Title: Homo sapiens KIF19, Kinesin-like protein KIF19

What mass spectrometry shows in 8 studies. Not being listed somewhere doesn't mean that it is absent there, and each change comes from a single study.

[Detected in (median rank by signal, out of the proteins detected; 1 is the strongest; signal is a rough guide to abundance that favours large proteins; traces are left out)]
WaGa cells (Homo sapiens with Merkel cell polyomavirus); #210 of 4200 (1 study)
macrophages; #1900 of 3900 (1 study)
NCI-H660 cells; #4600 of 9500 (1 study)
COR-L24 cells; #4800 of 8500 (1 study)

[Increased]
cultured human brain endothelial cells | interferon gamma vs untreated | quantified only in Brain IFNγ (n=3)
cultured human cardiac endothelial cells | interferon gamma vs untreated | quantified only in Cardiac IFNγ (n=3)
H9 human embryonic stem cells differentiating into induced neurons by NGN2 induction | day 1 vs day 0 of neuronal differentiation | 13× (n=2)
H9 human embryonic stem cells differentiating into induced neurons by NGN2 induction | day 2 vs day 0 of neuronal differentiation | 9.8× (n=2)
H9 human embryonic stem cells differentiating into induced neurons by NGN2 induction | day 4 vs day 0 of neuronal differentiation | 3.2× (n=2)
H9 human embryonic stem cells differentiating into induced neurons by NGN2 induction | day 6 vs day 0 of neuronal differentiation | 2.5× (n=2); this study has 3 more such comparisons
cultured human kidney endothelial cells | interferon gamma vs untreated | quantified only in Kidney IFNγ (n=3)

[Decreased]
human HMC3 microglial cells | Torin2 (24 h) vs DMSO | 2.3× (n=3)
human NCI-H660 cells | compound T (48 h) vs DMSO | 3.6× (n=3)

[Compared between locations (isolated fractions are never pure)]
laser-microdissected epithelial cells from human fallopian tube lesions and high-grade serous carcinoma | FOXJ1-positive vs FOXJ1-negative epithelium | 2.4× higher (n=25)